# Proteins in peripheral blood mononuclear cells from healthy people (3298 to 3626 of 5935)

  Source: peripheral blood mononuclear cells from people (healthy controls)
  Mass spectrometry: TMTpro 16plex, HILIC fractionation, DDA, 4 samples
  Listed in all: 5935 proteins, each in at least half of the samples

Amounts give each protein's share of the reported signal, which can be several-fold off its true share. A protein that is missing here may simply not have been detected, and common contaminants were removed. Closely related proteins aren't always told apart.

3298. ZNF384/ZNF362 (Zinc finger protein 384) [48 ppm]
3299. UBE2G1 (Ubiquitin-conjugating enzyme E2 G1) [48 ppm]
3300. PSMG1 (Proteasome assembly chaperone 1) [48 ppm]
3301. TMEM214 (Transmembrane protein 214) [48 ppm]
3302. UFM1 (Ubiquitin-fold modifier 1) [48 ppm]
3303. CCM2 (Cerebral cavernous malformations 2 protein) [48 ppm]
3304. STAT4 (Signal transducer and activator of transcription 4) [48 ppm]
3305. WDR26 (WD repeat-containing protein 26) [48 ppm]
3306. SIGLEC10 (Sialic acid-binding Ig-like lectin 10) [48 ppm]
3307. FCHO1 (F-BAR domain only protein 1) [48 ppm]
3308. TRIM4 (E3 ubiquitin-protein ligase TRIM4) [48 ppm]
3309. RFC5 (Replication factor C subunit 5) [48 ppm]
3310. DNAJC17 (DnaJ homolog subfamily C member 17) [48 ppm]
3311. MRPL58 (Large ribosomal subunit protein mL62) [48 ppm]
3312. CDK5 (Cyclin-dependent kinase 5) [48 ppm]
3313. PSMB6 (Proteasome subunit beta type-6) [48 ppm]
3314. CD5 (T-cell surface glycoprotein CD5) [48 ppm]
3315. CHD1 (Chromodomain-helicase-DNA-binding protein 1) [48 ppm]
3316. MSH3 (DNA mismatch repair protein Msh3) [48 ppm]
3317. CD33 (Myeloid cell surface antigen CD33) [48 ppm]
3318. SAP18 (Histone deacetylase complex subunit SAP18) [48 ppm]
3319. CHD8 (Chromodomain-helicase-DNA-binding protein 8) [48 ppm]
3320. VPS52 (Vacuolar protein sorting-associated protein 52 homolog) [48 ppm]
3321. TAOK1 (Serine/threonine-protein kinase TAO1) [48 ppm]
3322. CRBN (Protein cereblon) [48 ppm]
3323. TIGAR (Fructose-2,6-bisphosphatase TIGAR) [48 ppm]
3324. POLB (DNA polymerase beta) [47 ppm]
3325. TOMM22 (Mitochondrial import receptor subunit TOM22 homolog) [47 ppm]
3326. KAT8 (Histone acetyltransferase KAT8) [47 ppm]
3327. TRAPPC12 (Trafficking protein particle complex subunit 12) [47 ppm]
3328. CD300A (CMRF35-like molecule 8) [47 ppm]
3329. PRG4 (Proteoglycan 4) [47 ppm]
3330. ARID2 (AT-rich interactive domain-containing protein 2) [47 ppm]
3331. RRP8 (Ribosomal RNA-processing protein 8) [47 ppm]
3332. SELENOW (Selenoprotein W) [47 ppm]
3333. IDUA (Alpha-L-iduronidase) [47 ppm]
3334. ENPP4 (Bis(5'-adenosyl)-triphosphatase ENPP4) [47 ppm]
3335. NCOA7 (Nuclear receptor coactivator 7) [47 ppm]
3336. DHRS1 (Dehydrogenase/reductase SDR family member 1) [47 ppm]
3337. BACH1 (Transcription regulator protein BACH1) [47 ppm]
3338. OAT (Ornithine aminotransferase, mitochondrial) [47 ppm]
3339. AP1S2 (AP-1 complex subunit sigma-2) [47 ppm]
3340. SRM (Spermidine synthase) [47 ppm]
3341. ALG2 (Alpha-1,3/1,6-mannosyltransferase ALG2) [47 ppm]
3342. RRAS2 (Ras-related protein R-Ras2) [47 ppm]
3343. LARS2 (Leucine--tRNA ligase, mitochondrial) [47 ppm]
3344. AKNA (Microtubule organization protein AKNA) [47 ppm]
3345. NMNAT1 (Nicotinamide/nicotinic acid mononucleotide adenylyltransferase 1) [47 ppm]
3346. EXOSC8 (Exosome complex component RRP43) [47 ppm]
3347. EXOC6 (Exocyst complex component 6) [47 ppm]
3348. TGFBRAP1 (Transforming growth factor-beta receptor-associated protein 1) [47 ppm]
3349. PWP2 (Periodic tryptophan protein 2 homolog) [47 ppm]
3350. NDUFA12 (NADH dehydrogenase [ubiquinone] 1 alpha subcomplex subunit 12) [47 ppm]
3351. IDI1 (Isopentenyl-diphosphate Delta-isomerase 1) [46 ppm]
3352. TBC1D13 (TBC1 domain family member 13) [46 ppm]
3353. MYG1 (MYG1 exonuclease) [46 ppm]
3354. MRPL9 (Large ribosomal subunit protein bL9m) [46 ppm]
3355. CD4 (T-cell surface glycoprotein CD4) [46 ppm]
3356. MGST3 (Glutathione S-transferase 3, mitochondrial) [46 ppm]
3357. STK39 (STE20/SPS1-related proline-alanine-rich protein kinase) [46 ppm]
3358. ELOA (Elongin-A) [46 ppm]
3359. GALE (UDP-glucose 4-epimerase) [46 ppm]
3360. SPAST (Spastin) [46 ppm]
3361. BRD8 (Bromodomain-containing protein 8) [46 ppm]
3362. SOS1 (Son of sevenless homolog 1) [46 ppm]
3363. SHC1 (SHC-transforming protein 1) [46 ppm]
3364. FBXO4 (F-box only protein 4) [46 ppm]
3365. RNF31 (E3 ubiquitin-protein ligase RNF31) [46 ppm]
3366. TRIM5 (Tripartite motif-containing protein 5) [46 ppm]
3367. CCL5 (C-C motif chemokine 5) [46 ppm]
3368. WDR7 (WD repeat-containing protein 7) [46 ppm]
3369. SELL (L-selectin) [46 ppm]
3370. NDUFB9 (NADH dehydrogenase [ubiquinone] 1 beta subcomplex subunit 9) [46 ppm]
3371. NIPSNAP2 (Protein NipSnap homolog 2) [46 ppm]
3372. MRPL49 (Large ribosomal subunit protein mL49) [46 ppm]
3373. PATL1 (Protein PAT1 homolog 1) [46 ppm]
3374. MARCKSL1 (MARCKS-related protein) [46 ppm]
3375. LMF2 (Lipase maturation factor 2) [46 ppm]
3376. PDCL3 (Phosducin-like protein 3) [46 ppm]
3377. CD22 (B-cell receptor CD22) [46 ppm]
3378. ARL3 (ADP-ribosylation factor-like protein 3) [46 ppm]
3379. STAMBP (STAM-binding protein) [46 ppm]
3380. CD101 (Immunoglobulin superfamily member 2) [46 ppm]
3381. OGFRL1 (Opioid growth factor receptor-like protein 1) [46 ppm]
3382. DNAAF10 (Dynein axonemal assembly factor 10) [46 ppm]
3383. MTHFS (5-formyltetrahydrofolate cyclo-ligase) [46 ppm]
3384. PIH1D1 (PIH1 domain-containing protein 1) [46 ppm]
3385. PDE3A (cGMP-inhibited 3',5'-cyclic phosphodiesterase 3A) [46 ppm]
3386. CEP350 (Centrosome-associated protein 350) [45 ppm]
3387. IRGQ (Immunity-related GTPase family Q protein) [45 ppm]
3388. DCAF8 (DDB1- and CUL4-associated factor 8) [45 ppm]
3389. PI4K2A (Phosphatidylinositol 4-kinase type 2-alpha) [45 ppm]
3390. RABGGTB (Geranylgeranyl transferase type-2 subunit beta) [45 ppm]
3391. COMP (Cartilage oligomeric matrix protein) [45 ppm]
3392. PLG (Plasminogen) [45 ppm]
3393. WDR3 (WD repeat-containing protein 3) [45 ppm]
3394. LPXN (Leupaxin) [45 ppm]
3395. MYO1C (Unconventional myosin-Ic) [45 ppm]
3396. NSUN5 (28S rRNA (cytosine-C(5))-methyltransferase) [45 ppm]
3397. USP11 (Ubiquitin carboxyl-terminal hydrolase 11) [45 ppm]
3398. PNPO (Pyridoxine-5'-phosphate oxidase) [45 ppm]
3399. INTS9 (Integrator complex subunit 9) [45 ppm]
3400. GOSR1 (Golgi SNAP receptor complex member 1) [45 ppm]
3401. ATP2B1 (Plasma membrane calcium-transporting ATPase 1) [45 ppm]
3402. HMBS (Porphobilinogen deaminase) [45 ppm]
3403. MED23 (Mediator of RNA polymerase II transcription subunit 23) [45 ppm]
3404. ATP6V1G1 (V-type proton ATPase subunit G 1) [45 ppm]
3405. AK1 (Adenylate kinase isoenzyme 1) [45 ppm]
3406. TSTD1 (Thiosulfate:glutathione sulfurtransferase) [45 ppm]
3407. INTS13 (Integrator complex subunit 13) [45 ppm]
3408. ZNF800 (Zinc finger protein 800) [45 ppm]
3409. ARB2A (Cotranscriptional regulator ARB2A) [45 ppm]
3410. FCHSD1 (F-BAR and double SH3 domains protein 1) [45 ppm]
3411. RBKS (Ribokinase) [45 ppm]
3412. C11orf54 (Ester hydrolase C11orf54) [45 ppm]
3413. LACTB2 (Endoribonuclease LACTB2) [45 ppm]
3414. RSRC1 (Serine/Arginine-related protein 53) [45 ppm]
3415. C7orf25 (UPF0415 protein C7orf25) [45 ppm]
3416. NEDD9 (Enhancer of filamentation 1) [45 ppm]
3417. HCCS (Holocytochrome c-type synthase) [45 ppm]
3418. LEF1 (Lymphoid enhancer-binding factor 1) [44 ppm]
3419. GPA33 (Cell surface A33 antigen) [44 ppm]
3420. UBE4B (Ubiquitin conjugation factor E4 B) [44 ppm]
3421. HDGFL3 (Hepatoma-derived growth factor-related protein 3) [44 ppm]
3422. GTPBP2 (GTP-binding protein 2) [44 ppm]
3423. RETREG2 (Reticulophagy regulator 2) [44 ppm]
3424. INTS7 (Integrator complex subunit 7) [44 ppm]
3425. CD163 (Scavenger receptor cysteine-rich type 1 protein M130) [44 ppm]
3426. POLR1E (DNA-directed RNA polymerase I subunit RPA49) [44 ppm]
3427. PEX16 (Peroxisomal membrane protein PEX16) [44 ppm]
3428. CDK12 (Cyclin-dependent kinase 12) [44 ppm]
3429. AGTPBP1 (Cytosolic carboxypeptidase 1) [44 ppm]
3430. H2AC21 (Histone H2A type 2-B) [44 ppm]
3431. MRPL50 (Large ribosomal subunit protein mL50) [44 ppm]
3432. RIPK2 (Receptor-interacting serine/threonine-protein kinase 2) [44 ppm]
3433. EXOSC3 (Exosome complex component RRP40) [44 ppm]
3434. PFDN5 (Prefoldin subunit 5) [44 ppm]
3435. COMT (Catechol O-methyltransferase) [44 ppm]
3436. SCAF1 (Splicing factor, arginine/serine-rich 19) [44 ppm]
3437. CDK6 (Cyclin-dependent kinase 6) [44 ppm]
3438. MCEE (Methylmalonyl-CoA epimerase, mitochondrial) [44 ppm]
3439. CDK13 (Cyclin-dependent kinase 13) [44 ppm]
3440. ARPP19 (cAMP-regulated phosphoprotein 19) [44 ppm]
3441. SCO1 (Protein SCO1 homolog, mitochondrial) [44 ppm]
3442. PEX11B (Peroxisomal membrane protein 11B) [44 ppm]
3443. MED14 (Mediator of RNA polymerase II transcription subunit 14) [44 ppm]
3444. PECR (Peroxisomal trans-2-enoyl-CoA reductase) [44 ppm]
3445. STAU1 (Double-stranded RNA-binding protein Staufen homolog 1) [44 ppm]
3446. CERS2 (Ceramide synthase 2) [44 ppm]
3447. LRCH3 (DISP complex protein LRCH3) [44 ppm]
3448. TOR1AIP2 (Torsin-1A-interacting protein 2) [44 ppm]
3449. HACD2 (Very-long-chain (3R)-3-hydroxyacyl-CoA dehydratase 2) [44 ppm]
3450. MRPL39 (Large ribosomal subunit protein mL39) [44 ppm]
3451. MANBA (Beta-mannosidase) [44 ppm]
3452. FLYWCH2 (FLYWCH family member 2) [43 ppm]
3453. MTFR1L (Mitochondrial fission regulator 1-like) [43 ppm]
3454. GLO1 (Lactoylglutathione lyase) [43 ppm]
3455. RNF113A (E3 ubiquitin-protein ligase RNF113A) [43 ppm]
3456. ZMYND11 (Zinc finger MYND domain-containing protein 11) [43 ppm]
3457. ELOC (Elongin-C) [43 ppm]
3458. SETDB1 (Histone-lysine N-methyltransferase SETDB1) [43 ppm]
3459. FGD2 (FYVE, RhoGEF and PH domain-containing protein 2) [43 ppm]
3460. RNASE3 (Eosinophil cationic protein) [43 ppm]
3461. METTL16 (RNA N(6)-adenosine-methyltransferase METTL16) [43 ppm]
3462. MINDY1 (Ubiquitin carboxyl-terminal hydrolase MINDY-1) [43 ppm]
3463. PM20D2 (Xaa-Arg dipeptidase) [43 ppm]
3464. LANCL2 (LanC-like protein 2) [43 ppm]
3465. PUDP (Pseudouridine-5'-phosphatase) [43 ppm]
3466. ZMIZ1 (Zinc finger MIZ domain-containing protein 1) [43 ppm]
3467. PEF1 (Peflin) [43 ppm]
3468. CAMP (Cathelicidin antimicrobial peptide) [43 ppm]
3469. IFIT2 (Interferon-induced protein with tetratricopeptide repeats 2) [43 ppm]
3470. TRIP13 (Pachytene checkpoint protein 2 homolog) [43 ppm]
3471. IMP3 (U3 small nucleolar ribonucleoprotein protein IMP3) [43 ppm]
3472. SPG7 (Mitochondrial inner membrane m-AAA protease component paraplegin) [43 ppm]
3473. TMEM245 (Transmembrane protein 245) [43 ppm]
3474. SPTLC2 (Serine palmitoyltransferase 2) [43 ppm]
3475. SELPLG (P-selectin glycoprotein ligand 1) [43 ppm]
3476. DLGAP4 (Disks large-associated protein 4) [43 ppm]
3477. ZDHHC3 (Palmitoyltransferase ZDHHC3) [43 ppm]
3478. SMG1 (Serine/threonine-protein kinase SMG1) [43 ppm]
3479. SLC27A4 (Long-chain fatty acid transport protein 4) [43 ppm]
3480. HDDC3 (Guanosine-3',5'-bis(diphosphate) 3'-pyrophosphohydrolase MESH1) [43 ppm]
3481. FAM162A (Protein FAM162A) [43 ppm]
3482. TMEM165 (Putative divalent cation/proton antiporter TMEM165) [43 ppm]
3483. GCC1 (GRIP and coiled-coil domain-containing protein 1) [43 ppm]
3484. SNX30 (Sorting nexin-30) [43 ppm]
3485. RNASEH2C (Ribonuclease H2 subunit C) [43 ppm]
3486. IMP4 (U3 small nucleolar ribonucleoprotein protein IMP4) [42 ppm]
3487. GNLY (Granulysin) [42 ppm]
3488. MPRIP (Myosin phosphatase Rho-interacting protein) [42 ppm]
3489. GTF2E2 (Transcription initiation factor IIE subunit beta) [42 ppm]
3490. IPO11 (Importin-11) [42 ppm]
3491. GALC (Galactocerebrosidase) [42 ppm]
3492. IFT27 (Intraflagellar transport protein 27 homolog) [42 ppm]
3493. B2M (Beta-2-microglobulin) [42 ppm]
3494. UBR2 (E3 ubiquitin-protein ligase UBR2) [42 ppm]
3495. NSD3 (Histone-lysine N-methyltransferase NSD3) [42 ppm]
3496. NFRKB (Nuclear factor related to kappa-B-binding protein) [42 ppm]
3497. UVRAG (UV radiation resistance-associated gene protein) [42 ppm]
3498. SETD1A (Histone-lysine N-methyltransferase SETD1A) [42 ppm]
3499. BPHL (Serine hydrolase BPHL) [42 ppm]
3500. MRPS25 (Small ribosomal subunit protein mS25) [42 ppm]
3501. CD93 (Complement component C1q receptor) [42 ppm]
3502. SRSF9 (Serine/arginine-rich splicing factor 9) [42 ppm]
3503. BPI (Bactericidal permeability-increasing protein) [42 ppm]
3504. SRA1 (Steroid receptor RNA activator 1) [42 ppm]
3505. NACC1 (Nucleus accumbens-associated protein 1) [42 ppm]
3506. IRF2 (Interferon regulatory factor 2) [42 ppm]
3507. PTPN18 (Tyrosine-protein phosphatase non-receptor type 18) [42 ppm]
3508. ELP4 (Elongator complex protein 4) [42 ppm]
3509. UTP3 (Something about silencing protein 10) [42 ppm]
3510. WRNIP1 (ATPase WRNIP1) [42 ppm]
3511. LPCAT1 (Lysophosphatidylcholine acyltransferase 1) [42 ppm]
3512. ZMYM3 (Zinc finger MYM-type protein 3) [42 ppm]
3513. PSMD10 (26S proteasome non-ATPase regulatory subunit 10) [42 ppm]
3514. RBBP7 (Histone-binding protein RBBP7) [42 ppm]
3515. ELP3 (Elongator complex protein 3) [42 ppm]
3516. NFYB (Nuclear transcription factor Y subunit beta) [42 ppm]
3517. PIP4K2C (Phosphatidylinositol 5-phosphate 4-kinase type-2 gamma) [41 ppm]
3518. NME3 (Nucleoside diphosphate kinase 3) [41 ppm]
3519. RBM7 (RNA-binding protein 7) [41 ppm]
3520. FAM98B (Protein FAM98B) [41 ppm]
3521. ISG20 (Interferon-stimulated gene 20 kDa protein) [41 ppm]
3522. MMP8 (Neutrophil collagenase) [41 ppm]
3523. BDH1 (D-beta-hydroxybutyrate dehydrogenase, mitochondrial) [41 ppm]
3524. STARD3NL (STARD3 N-terminal-like protein) [41 ppm]
3525. SEC11C (Signal peptidase complex catalytic subunit SEC11C) [41 ppm]
3526. ATP2C1 (Calcium-transporting ATPase type 2C member 1) [41 ppm]
3527. ABCD1 (ATP-binding cassette sub-family D member 1) [41 ppm]
3528. MRPL47 (Large ribosomal subunit protein uL29m) [41 ppm]
3529. GRWD1 (Glutamate-rich WD repeat-containing protein 1) [41 ppm]
3530. PRG2 (Bone marrow proteoglycan) [41 ppm]
3531. PIKFYVE (1-phosphatidylinositol 3-phosphate 5-kinase) [41 ppm]
3532. HSP90AA4P (Putative heat shock protein HSP 90-alpha A4) [41 ppm]
3533. MPG (DNA-3-methyladenine glycosylase) [41 ppm]
3534. CEACAM8 (Cell adhesion molecule CEACAM8) [41 ppm]
3535. RNASE2 (Non-secretory ribonuclease) [41 ppm]
3536. POLE3 (DNA polymerase epsilon subunit 3) [41 ppm]
3537. TRAPPC2L (Trafficking protein particle complex subunit 2-like protein) [41 ppm]
3538. PLXDC2 (Plexin domain-containing protein 2) [41 ppm]
3539. CDC16 (Cell division cycle protein 16 homolog) [41 ppm]
3540. PPP2R5E (Serine/threonine-protein phosphatase 2A 56 kDa regulatory subunit epsilon isoform) [41 ppm]
3541. VRK3 (Serine/threonine-protein kinase VRK3) [41 ppm]
3542. WIPI2 (WD repeat domain phosphoinositide-interacting protein 2) [41 ppm]
3543. KBTBD11 (Kelch repeat and BTB domain-containing protein 11) [41 ppm]
3544. TRAT1 (T-cell receptor-associated transmembrane adapter 1) [41 ppm]
3545. IRF5 (Interferon regulatory factor 5) [41 ppm]
3546. CEP120 (Centrosomal protein of 120 kDa) [41 ppm]
3547. RFX1 (MHC class II regulatory factor RFX1) [41 ppm]
3548. TESC (Calcineurin B homologous protein 3) [41 ppm]
3549. TANGO2 (Transport and Golgi organization protein 2 homolog) [41 ppm]
3550. KDSR (3-ketodihydrosphingosine reductase) [41 ppm]
3551. SNX29 (Sorting nexin-29) [41 ppm]
3552. TMEM209 (Transmembrane protein 209) [41 ppm]
3553. BCL7C (B-cell CLL/lymphoma 7 protein family member C) [41 ppm]
3554. ITPRIP (Inositol 1,4,5-trisphosphate receptor-interacting protein) [41 ppm]
3555. UNK (RING finger protein unkempt homolog) [41 ppm]
3556. TBC1D1 (TBC1 domain family member 1) [40 ppm]
3557. JAK3 (Tyrosine-protein kinase JAK3) [40 ppm]
3558. RPIA (Ribose-5-phosphate isomerase) [40 ppm]
3559. MLH1 (DNA mismatch repair protein Mlh1) [40 ppm]
3560. PRPSAP1 (Phosphoribosyl pyrophosphate synthase-associated protein 1) [40 ppm]
3561. CCDC97 (Coiled-coil domain-containing protein 97) [40 ppm]
3562. BCS1L (Mitochondrial chaperone BCS1) [40 ppm]
3563. TLE3 (Transducin-like enhancer protein 3) [40 ppm]
3564. MAN1A1 (Mannosyl-oligosaccharide 1,2-alpha-mannosidase IA) [40 ppm]
3565. P2RX1 (P2X purinoceptor 1) [40 ppm]
3566. RBP7 (Retinoid-binding protein 7) [40 ppm]
3567. ORC2 (Origin recognition complex subunit 2) [40 ppm]
3568. WAC (WW domain-containing adapter protein with coiled-coil) [40 ppm]
3569. TICAM2/TMED7 (TIR domain-containing adapter molecule 2) [40 ppm]
3570. ISCA2 (Iron-sulfur cluster assembly 2 homolog, mitochondrial) [40 ppm]
3571. EIF1/EIF1B (Eukaryotic translation initiation factor 1) [40 ppm]
3572. MIPEP (Mitochondrial intermediate peptidase) [40 ppm]
3573. VWA5A (von Willebrand factor A domain-containing protein 5A) [40 ppm]
3574. TOMM20 (Mitochondrial import receptor subunit TOM20 homolog) [40 ppm]
3575. SDF2L1 (Stromal cell-derived factor 2-like protein 1) [40 ppm]
3576. VPS37A (Vacuolar protein sorting-associated protein 37A) [40 ppm]
3577. ZEB2 (Zinc finger E-box-binding homeobox 2) [40 ppm]
3578. B4GALT1 (Beta-1,4-galactosyltransferase 1) [40 ppm]
3579. ERLEC1 (Endoplasmic reticulum lectin 1) [40 ppm]
3580. UBE2D1/UBE2D4 (Ubiquitin-conjugating enzyme E2 D1) [40 ppm]
3581. ODR4 (Protein odr-4 homolog) [40 ppm]
3582. APOC2 (Apolipoprotein C-II) [40 ppm]
3583. ALAD (Delta-aminolevulinic acid dehydratase) [40 ppm]
3584. ZW10 (Centromere/kinetochore protein zw10 homolog) [40 ppm]
3585. CDC27 (Cell division cycle protein 27 homolog) [40 ppm]
3586. TXNDC9 (Thioredoxin domain-containing protein 9) [39 ppm]
3587. CD2BP2 (CD2 antigen cytoplasmic tail-binding protein 2) [39 ppm]
3588. CD99L2 (CD99 antigen-like protein 2) [39 ppm]
3589. TCF25 (Ribosome quality control complex subunit TCF25) [39 ppm]
3590. SMARCD1 (SWI/SNF-related matrix-associated actin-dependent regulator of chromatin subfamily D member 1) [39 ppm]
3591. SNX20 (Sorting nexin-20) [39 ppm]
3592. FBXO22 (F-box only protein 22) [39 ppm]
3593. CRYL1 (Lambda-crystallin homolog) [39 ppm]
3594. HAAO (3-hydroxyanthranilate 3,4-dioxygenase) [39 ppm]
3595. EIF2B5 (Translation initiation factor eIF2B subunit epsilon) [39 ppm]
3596. BCL9L (B-cell CLL/lymphoma 9-like protein) [39 ppm]
3597. CSNK1D/CSNK1E (Casein kinase I isoform delta) [39 ppm]
3598. NR2C2 (Nuclear receptor subfamily 2 group C member 2) [39 ppm]
3599. STX8 (Syntaxin-8) [39 ppm]
3600. NHP2 (H/ACA ribonucleoprotein complex subunit 2) [39 ppm]
3601. PANK2 (Pantothenate kinase 2, mitochondrial) [39 ppm]
3602. CNOT10 (CCR4-NOT transcription complex subunit 10) [39 ppm]
3603. DAP3 (Small ribosomal subunit protein mS29) [39 ppm]
3604. INTS6 (Integrator complex subunit 6) [39 ppm]
3605. BCR (Breakpoint cluster region protein) [39 ppm]
3606. OXSM (3-oxoacyl-[acyl-carrier-protein] synthase, mitochondrial) [39 ppm]
3607. RRAS (Ras-related protein R-Ras) [39 ppm]
3608. PLD3 (5'-3' exonuclease PLD3) [39 ppm]
3609. CASS4 (Cas scaffolding protein family member 4) [39 ppm]
3610. STAB1 (Stabilin-1) [39 ppm]
3611. NCOR2 (Nuclear receptor corepressor 2) [39 ppm]
3612. CUTA (Protein CutA) [39 ppm]
3613. GIMAP2 (GTPase IMAP family member 2) [39 ppm]
3614. HELZ (Probable helicase with zinc finger domain) [39 ppm]
3615. ATOX1 (Copper transport protein ATOX1) [39 ppm]
3616. NRBF2 (Nuclear receptor-binding factor 2) [39 ppm]
3617. RNF214 (RING finger protein 214) [39 ppm]
3618. DNAJB6 (DnaJ homolog subfamily B member 6) [39 ppm]
3619. BCAS3 (BCAS3 microtubule associated cell migration factor) [39 ppm]
3620. ERCC2 (General transcription and DNA repair factor IIH helicase subunit XPD) [39 ppm]
3621. HMG20A (High mobility group protein 20A) [39 ppm]
3622. NEDD1 (Protein NEDD1) [38 ppm]
3623. KAT7 (Histone acetyltransferase KAT7) [38 ppm]
3624. THOC3 (THO complex subunit 3) [38 ppm]
3625. SDCBP (Syntenin-1) [38 ppm]
3626. RAB39B (Ras-related protein Rab-39B) [38 ppm]